MGAL_10B067044 (UspA domain-containing protein), Mytilus galloprovincialis

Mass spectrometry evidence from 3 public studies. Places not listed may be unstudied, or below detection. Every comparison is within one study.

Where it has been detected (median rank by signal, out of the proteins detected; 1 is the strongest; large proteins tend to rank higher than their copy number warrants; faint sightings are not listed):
hemocytes; rank 210 of 1100 (1 study)
gill; rank 470 of 3600 (1 study)
oocytes; rank 1500 of 2700 (1 study)